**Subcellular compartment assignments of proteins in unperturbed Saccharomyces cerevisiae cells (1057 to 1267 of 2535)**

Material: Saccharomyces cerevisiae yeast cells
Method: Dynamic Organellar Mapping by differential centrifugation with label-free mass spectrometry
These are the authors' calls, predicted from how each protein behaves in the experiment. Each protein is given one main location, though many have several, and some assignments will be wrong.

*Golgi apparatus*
gene	note
AKR1	
ANP1	
ANY1	
APL5	
APL6	
APM1	UniProt gives cytoplasmic vesicle and clathrin-coated vesicle membrane
APM3	
ARF1	
AUR1	
BCH1	
BUG1	
CHC1	UniProt gives cytoplasmic vesicle membrane and membrane
CHS5	
CLC1	UniProt gives cytoplasmic vesicle membrane and membrane
COG1	
COG2	
COG3	
COG4	
COG5	
COG6	
COG7	
COG8	
COY1	
DNF3	
DRS2	
ENT5	UniProt gives cytoplasm and endosome membrane
GDA1	
GDT1	
GEA2	
GGA2	
GLO3	
GNT1	
GOS1	
GRH1	
GRX7	
HOC1	
KES1	
KEX1	
KEX2	
KRE2	
KTR1	
KTR3	
KTR4	
KTR7	
LCB5	
MNN1	
MNN10	
MNN11	
MNN2	
MNN5	
MNN9	
MNT2	
MNT3	
OCH1	
PMR1	
PSG1	
RBD2	
RGP1	
RIC1	
RUD3	
SED5	
SFT2	
SSP120	
STE13	UniProt gives vacuole
TLG2	
TRS130	
TRS65	
TVP18	
USO1	
VAN1	
VPS74	
YCR043C	
YIP5	
YND1	
YUR1	

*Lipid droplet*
symbol	note
ERG6	UniProt gives microsome and mitochondrion
ERG7	
LDH1	
PET10	
TGL1	
TGL3	
TGL4	

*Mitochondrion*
gene	note
AAC1	
AAT1	
ABF2	
ACH1	UniProt gives cytoplasm
ACO1	
ACO2	
ACP1	
ADH3	
ADH4	
AEP2	
AFG1	
AFG3	
AGC1	
AI1	
AIM10	
AIM17	
AIM18	
AIM23	
AIM24	
AIM41	
AIM45	
AIM46	
AIM9	
ALD4	
ALD5	
ALO1	
ALT1	
ARG2	
ARG5,6	
ARG7	
ARG8	
ARH1	
ATM1	
ATP1	
ATP11	
ATP12	
ATP14	
ATP2	
ATP20	
ATP25	
ATP3	
ATP4	
ATP5	
ATP7	
BAT1	
BCS1	
BIO2	
BNA4	
CAF4	
CBP2	
CBP3	
CBP6	
CCE1	
CCM1	
CCP1	
CEM1	
CIR1	
CIR2	
CIT1	
COA6	
COQ1	
COQ3	
COQ5	
COQ6	
COQ8	
COQ9	
COR1	
COX12	
COX13	
COX15	
COX2	
COX20	
COX4	
COX6	
CPR3	
CYB2	
CYC1	
CYM1	
CYT1	
CYT2	
DIA4	
DIC1	
DLD1	
DLD2	
DSS1	
ECM31	
EHD3	
ERV1	
ETR1	
FMP10	
FMP25	
FMP30	
FMP40	
FOL1	
FSF1	
FUM1	
FZO1	
GCV1	
GCV2	
GCV3	
GEM1	
GEP3	
GEP4	
GGC1	
GRX5	
GUT2	
HEM1	
HEM14	
HEM15	
HER2	
HFA1	
HSP10	
HSP60	
HSP78	
IBA57	
ICP55	
IDH1	
IDH2	
IDP1	
IFM1	
ILV1	
ILV2	
ILV3	
ILV5	
ILV6	
IMG1	
IMG2	
IMO32	
ISD11	